# CHLRE_12g535851v5 – Uncharacterized protein in Chlamydomonas reinhardtii

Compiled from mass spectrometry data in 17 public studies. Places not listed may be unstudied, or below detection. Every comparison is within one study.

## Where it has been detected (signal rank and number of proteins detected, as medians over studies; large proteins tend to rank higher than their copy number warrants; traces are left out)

- cultured cells: no. 220 of 2200 (14 studies, middle half 160 to 330)

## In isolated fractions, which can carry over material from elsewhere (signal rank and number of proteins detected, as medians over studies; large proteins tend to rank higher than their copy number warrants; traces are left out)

- cultured cells, nucleus: no. 81 of 460 (1 study)
- cultured cells, extracellular vesicles: no. 160 of 1400 (1 study)
- cultured cells, thylakoids: no. 210 of 2200 (1 study)

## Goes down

- very low CO2 (24 h) vs high CO2, in wild type, in Chlamydomonas reinhardtii CC-4349 cells grown photoautotrophically: 1.7× (n=6)